Marc2 – Mitochondrial amidoxime reducing component 2, Rattus norvegicus

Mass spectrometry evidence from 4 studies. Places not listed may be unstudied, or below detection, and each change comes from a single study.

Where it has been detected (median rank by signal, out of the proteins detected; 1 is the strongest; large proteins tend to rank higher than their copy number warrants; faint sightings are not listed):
- liver microtissues: #270 of 880 (1 study)
- Sertoli cells: #620 of 4400 (1 study)
- spermatocytes: #1800 of 4300 (1 study)
- neurointermediate lobe of pituitary: #3200 of 7800 (1 study)
- spermatids: #2300 of 4200 (1 study)

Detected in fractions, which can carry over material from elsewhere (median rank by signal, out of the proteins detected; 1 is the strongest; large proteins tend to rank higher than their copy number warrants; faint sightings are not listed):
- L6 myoblasts, membranes: #880 of 6200 (1 study)